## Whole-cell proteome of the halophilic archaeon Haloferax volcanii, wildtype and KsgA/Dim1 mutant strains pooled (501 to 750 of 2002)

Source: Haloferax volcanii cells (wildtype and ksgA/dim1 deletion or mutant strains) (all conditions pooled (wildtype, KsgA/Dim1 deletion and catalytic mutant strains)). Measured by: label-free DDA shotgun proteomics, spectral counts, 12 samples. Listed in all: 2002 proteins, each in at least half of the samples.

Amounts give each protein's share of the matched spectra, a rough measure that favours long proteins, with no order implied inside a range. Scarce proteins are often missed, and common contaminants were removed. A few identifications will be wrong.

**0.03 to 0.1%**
• agl13 (Probable low-salt glycan biosynthesis epimerase Agl13)
• aglF (UTP--glucose-1-phosphate uridylyltransferase AglF)
• atpF (A-type ATP synthase subunit F)
• cas6 (CRISPR-associated endoribonuclease Cas6)
• dacZ (Diadenylate cyclase)
• folCP (Probable bifunctional folylpolyglutamate synthase/dihydropteroate synthase)
• hisC (Histidinol-phosphate aminotransferase)
• hmgA (3-hydroxy-3-methylglutaryl-coenzyme A reductase)
• HVO_0011 (inosine-5'-monophosphate cyclohydrolase, archaeal-type)
• HVO_0015 (ferredoxin (4Fe-4S))
• HVO_0017 (ATPase involved in flagella biogenesis)
• HVO_0028 (Uncharacterized protein)
• HVO_0029 (UvrABC system protein B)
• HVO_0043 (acetylornithine aminotransferase)
• HVO_0045 (N-acetyl-gamma-glutamyl-phosphate reductase)
• HVO_0065 (DNA-directed DNA polymerase D large subunit)
• HVO_0083 (GlnK-type ammonia transport regulator)
• HVO_0107 (iron-sulfur cluster assembly protein)
• HVO_0117 (translation initiation factor aIF-6)
• HVO_0118 (50S ribosomal protein L20e)
• HVO_0134 (KH domain protein)
• HVO_0136 (translation initiation factor aIF-1A)
• HVO_0173 (DNA primase large subunit)
• HVO_0190 (TIGR00268 family protein)
• HVO_0195 (ribose-5-phosphate isomerase)
• HVO_0208 (glutamine amidotransferase (homolog to GMP synthase subunit A))
• HVO_0212 (glyoxalase domain protein)
• HVO_0228 (ParA domain protein)
• HVO_0230 (histidine triad family protein (homolog to bis(5'-nucleosyl)-tetraphosphatase))
• HVO_0250 (DUF21/CBS domain protein)
• HVO_0298 (TRAM domain protein)
• HVO_0304 (electron transfer flavoprotein alpha subunit)
• HVO_0360 (30S ribosomal protein S10a)
• HVO_0397 (homolog to glycine cleavage system protein T)
• HVO_0401 (UspA domain protein)
• HVO_0417 (metal-dependent carboxypeptidase)
• HVO_0433 (F420H2:NADP oxidoreductase)
• HVO_0491 (FMN-binding domain protein)
• HVO_0508 (Uncharacterized protein)
• HVO_0521 (tRNA adenylyltransferase, CCA-adding)
• HVO_0561 (50S ribosomal protein L15e)
• HVO_0570 (histidine kinase)
• HVO_0573 (endonuclease 4)
• HVO_0591 (L-threonine-O-3-phosphate decarboxylase)
• HVO_0602 (3-dehydroquinate dehydratase)
• HVO_0628 (ABC-type transport system periplasmic substrate-binding protein (probable substrate dipeptide/oligopeptide))
• HVO_0658 (tRNA pseudouridine(13) synthase TruD)
• HVO_0661 (dCTP deaminase)
• HVO_0662 (HTH domain protein / thiamine-phosphate synthase)
• HVO_0680 ((S)-3-O-geranylgeranylglyceryl phosphate synthase 1)
• HVO_0694 (probable phosphoribosyltransferase)
• HVO_0703 (Uncharacterized protein)
• HVO_0711 (Helix-hairpin-helix domain-containing protein)
• HVO_0719 (transcription elongation factor Spt5)
• HVO_0730 (PadR family transcription regulator RosR)
• HVO_0766 (Hsp20-type molecular chaperone)
• HVO_0768 (radical SAM domain protein)
• HVO_0773 (probable S-adenosylmethionine-dependent methyltransferase)
• HVO_0819 (SirR/DtxR family transcription regulator SirR)
• HVO_0827 (MTH865 family protein)
• HVO_0841 (cytochrome bc1 complex cytochrome b/c subunit)
• HVO_0964 (thioredoxin)
• HVO_0970 (ribulose-bisphosphate carboxylase)
• HVO_0991 (CBS/parB domain protein)
• HVO_1025 (acetyl-CoA C-acetyltransferase catalytic subunit)
• HVO_1031 (thioredoxin-disulfide reductase)
• HVO_1044 (imidazoleglycerol-phosphate synthase subunit HisF)
• HVO_1047 (NADPH:quinone reductase)
• HVO_1048 (phosphoribosylformylglycinamidine synthase subunit PurL)
• HVO_1050 (asparagine synthase (glutamine-hydrolyzing))
• HVO_1053 (aspartyl/glutamyl-tRNA(Asn/Gln) amidotransferase subunit C)
• HVO_1081 (glutaredoxin)
• HVO_1084 (adenylosuccinate lyase)
• HVO_1085 (phosphoribosylglycinamide formyltransferase / phosphoribosylaminoimidazolecarboxamide formyltransferase)
• HVO_1087 (UspA domain protein)
• HVO_1090 (probable transcription factor (homolog to RNA polymerase III subunit RPC34))
• HVO_1093 (probable S-adenosylmethionine-dependent methyltransferase)
• HVO_1101 (4-hydroxy-tetrahydrodipicolinate synthase)
• HVO_1102 (DUF88 family protein)
• HVO_1110 (ABC-type transport system periplasmic substrate-binding protein (probable substrate cobalamin))
• HVO_1131 (UPF0434 family protein)
• HVO_1166 (CRM domain protein)
• HVO_1170 (glycine-rich protein)
• HVO_1172 (GalE family epimerase/dehydratase)
• HVO_1173 (tRNA (cytidine(56)-2'-O)-methyltransferase)
• HVO_1187 (START domain protein)
• HVO_1198 (UspA domain protein)
• HVO_1241 (SCO1/SenC/PrrC family protein)
• HVO_1250 (redoxin domain protein)
• HVO_1265 (Lrp/AsnC family transcription regulator)
• HVO_1306 (chorismate synthase)
• HVO_1342 (thioredoxin)
• HVO_1348 (bifunctional NAD(P)H-hydrate repair enzyme Nnr)
• HVO_1354 (DNA mismatch repair protein MutS)
• HVO_1371 (glutamate 5-kinase)
• HVO_1372 (pyrroline-5-carboxylate reductase)
• HVO_1375 (O-succinylbenzoate--CoA ligase)
• HVO_1377 (UPF0145 family protein)
• HVO_1383 (tRNA (adenine-N(1))-methyltransferase TrmI)
• HVO_1385 (transcription elongation factor TFS)
• HVO_1391 (NUDIX family hydrolase)
• HVO_1457 (Glycoside hydrolase domain protein)
• HVO_1465 (1,4-dihydroxy-2-naphthoyl-CoA synthase)
• HVO_1469 (2-succinyl-5-enolpyruvyl-6-hydroxy-3-cyclohexene-1-carboxylate synthase)
• HVO_1473 (UPF0058 family protein)
• HVO_1482 (ferredoxin (2Fe-2S))
• HVO_1484 (transducer protein HemAT)
• HVO_1503 (3-isopropylmalate dehydratase small subunit)
• HVO_1544 (probable phosphoenolpyruvate-protein phosphoryltransferase)
• HVO_1553 (DUF4147 domain protein)
• HVO_1559 (HTH/CBS domain protein)
• HVO_1575 (arginase)
• HVO_1579 (uridine phosphorylase)
• HVO_1599 (Uncharacterized protein)
• HVO_1608 (GTP-binding protein)
• HVO_1611 (Uncharacterized protein)
• HVO_1626 (homolog to UPF0173 family metal-dependent hydrolase)
• HVO_1629 (Uncharacterized protein)
• HVO_1648 (adenylate cyclase)
• HVO_1654 (cysteine synthase)
• HVO_1655 (thioredoxin)
• HVO_1656 (YyaL family protein)
• HVO_1678 (translation initiation factor aIF-2 beta subunit)
• HVO_1691 (PRC domain protein)
• HVO_1704 (homolog to arabinopyranose mutase)
• HVO_1707 (ABC-type transport system ATP-binding protein (probable substrate iron))
• HVO_1717 (7-carboxy-7-deazaguanine synthase)
• HVO_1718 (6-carboxy-5,6,7,8-tetrahydropterin synthase)
• HVO_1725 (Orc1-type DNA replication protein)
• HVO_1733 (HTH domain protein)
• HVO_1741 (C2H2-type domain-containing protein)
• HVO_1746 (DUF2800 family protein)
• HVO_1753 (HMA domain protein)
• HVO_1804 (nicotinate phosphoribosyltransferase)
• HVO_1825 (Uncharacterized protein)
• HVO_1831 (ferredoxin (2Fe-2S))
• HVO_1847 (oligoendopeptidase PepF)
• HVO_1857 (probable DNA-binding protein)
• HVO_1875 (O-acetyltransferase (homolog to galactoside O-acetyltransferase))
• HVO_1878 (NAD synthase, ammonia-dependent)
• HVO_1916 (Kef-type transport system (probable substrate potassium))
• HVO_1925 (probable GTP-binding protein)
• HVO_1932 (2-D-hydroxyacid dehydrogenase)
• HVO_1946 (translation initiation factor aIF-1 (SUI1 protein, bacterial-type IF3))
• HVO_1958 (pyruvoyl-dependent arginine decarboxylase)
• HVO_1964 (PRC domain protein)
• HVO_2010 (homolog to phage PhiH1 repressor protein)
• HVO_2011 (Uncharacterized protein)
• HVO_2018 (Uncharacterized protein)
• HVO_2029 (Lrp/AsnC family transcription regulator)
• HVO_2031 (ABC-type transport system periplasmic substrate-binding protein (probable substrate sugar))
• HVO_2040 (GalE family epimerase/dehydratase)
• HVO_2153 (probable copper-containing oxidoreductase)
• HVO_2168 (AAA-type ATPase (MoxR subfamily))
• HVO_2205 (arNOG06768 family NADH-binding domain protein)
• HVO_2207 (thymidylate kinase)
• HVO_2256 (DUF262 family protein)
• HVO_2263 (HTH domain protein)
• HVO_2270 (type I restriction-modification system DNA-methyltransferase RmeM)
• HVO_2297 (deoxyhypusine synthase)
• HVO_2321 (DNA primase DnaG)
• HVO_2322 (YfiH family protein)
• HVO_2367 (arNOG05179 family protein (DUF87-related AAA-type ATPase))
• HVO_2371 (DUF7993 domain-containing protein)
• HVO_2374 (transcription regulator (homolog to phosphate uptake regulator))
• HVO_2375 (ABC-type transport system periplasmic substrate-binding protein (probable substrate phosphate))
• HVO_2378 (ABC-type transport system ATP-binding protein (probable substrate phosphate))
• HVO_2383 (DNA repair and recombination protein RadB)
• HVO_2401 (glycine cleavage system protein P beta subunit)
• HVO_2423 (GNAT family acetyltransferase)
• HVO_2427 (replication factor C large subunit)
• HVO_2435 (peptidase M24 family protein)
• HVO_2467 (NADPH:quinone reductase)
• HVO_2475 (30S ribosomal protein S17e)
• HVO_2481 (HD family hydrolase)
• HVO_2485 (HTH domain protein / biotin--[acetyl-CoA-carboxylase] ligase)
• HVO_2504 (probable oxidoreductase (short-chain dehydrogenase family))
• HVO_2506 (isopentenyl-diphosphate delta-isomerase, type I)
• HVO_2529 (probable oxidoreductase (short-chain dehydrogenase family))
• HVO_2577 (orotidine-5'-phosphate decarboxylase)
• HVO_2626 (Uncharacterized protein)
• HVO_2638 (homolog to dipeptide epimerase)
• HVO_2648 (probable D-2-hydroxyacid dehydrogenase)
• HVO_2661 (aminotransferase class V (serine--pyruvate aminotransferase / alanine--glyoxylate aminotransferase))
• HVO_2663 (probable oxidoreductase (aldo-keto reductase family protein))
• HVO_2688 (TrmB family transcription regulator TrmB)
• HVO_2692 (ABC-type transport system ATP-binding protein (probable substrate sugar))
• HVO_2698 (DNA replication factor GINS)
• HVO_2699 (homolog to peroxiredoxin)
• HVO_2723 (RNA-binding protein Lsm)
• HVO_2742 (5-methyltetrahydropteroyltriglutamate--homocysteine S-methyltransferase (methionine synthase II))
• HVO_2749 (50S ribosomal protein L21e)
• HVO_2750 (cystathionine synthase/lyase (cystathionine gamma-synthase, cystathionine gamma-lyase, cystathionine beta-lyase))
• HVO_2752 (translation elongation factor aEF-1 beta subunit)
• HVO_2793 (Glycosyltransferase domain protein)
• HVO_2797 (uridine kinase)
• HVO_2865 (methylenetetrahydrofolate dehydrogenase / methenyltetrahydrofolate cyclohydrolase)
• HVO_2867 (Hydrogenase maturation nickel metallochaperone HypA)
• HVO_2879 (homolog to ornithine cyclodeaminase)
• HVO_2888 (homolog to elongator complex protein ELP3)
• HVO_2891 (thymidine kinase)
• HVO_2899 (BolA family protein)
• HVO_2908 (dihydropteroate synthase)
• HVO_2929 (probable nucleoside deaminase (cytosine/guanine deaminase))
• HVO_2943 (dihydroorotate dehydrogenase (quinone))
• HVO_2955 (DEAD/DEAH box helicase)
• HVO_3002 (ABC-type transport system ATP-binding protein)
• HVO_3012 (origin-associated protein OapC)
• HVO_3013 (origin-associated protein OapB)
• HVO_3014 (origin-associated GTP-binding protein OapA)
• HVO_A0003 (ParA domain protein)
• HVO_A0005 (integrase family protein)
• HVO_A0012 (Uncharacterized protein)
• HVO_A0114 (HTH domain protein)
• HVO_A0133 (Uncharacterized protein)
• HVO_A0140 (HD family hydrolase)
• HVO_A0180 (Smc-like protein Sph1)
• HVO_A0272 (DUF336 family protein)
• HVO_A0331 (D-galactonate dehydratase)
• HVO_A0406 (SHOCT domain-containing protein)
• HVO_A0485 (aminotransferase class V)
• HVO_A0496 (UspA domain protein)
• HVO_A0498 (Uncharacterized protein)
• HVO_A0500 (FKBP-type peptidylprolyl isomerase)
• HVO_A0545 (TetR family transcription regulator)
• HVO_A0547 (DUF1028 family protein)
• HVO_A0559 (histidine ammonia-lyase)
• HVO_A0560 (imidazolonepropionase)
• HVO_A0561 (formimidoylglutamase)
• HVO_A0624 (P-type transport ATPase (probable substrate zinc/cadmium))
• HVO_B0018 (ParA domain protein)
• HVO_B0054 (sirohydrochlorin cobaltochelatase)
• HVO_B0076 (N-methylhydantoinase (ATP-hydrolyzing) A)
• HVO_B0082 (ABC-type transport system periplasmic substrate-binding protein (probable substrate dipeptide/oligopeptide))
• HVO_B0084 (DUF336 family protein)
• HVO_B0277 (HTH domain protein)
• HVO_C0002 (Uncharacterized protein)
• HVO_C0017 (ParA domain protein)
• HVO_C0046 (HTH domain protein)
• ligN (DNA ligase)
• moaE (Probable molybdopterin synthase)
• mvaD (Phosphomevalonate decarboxylase)
• ncsA (tRNA 2-thiolation protein NcsA)
• ptsH1 (Phosphocarrier protein HPr)
• secD (Protein-export membrane protein SecD)
• sepF (Cell division protein SepF)
• sph3 (Smc-like protein Sph3)
• tbp1 (TATA-box-binding protein 1)
• tbp2 (TATA-box-binding protein 2)
• trpA (Tryptophan synthase alpha chain)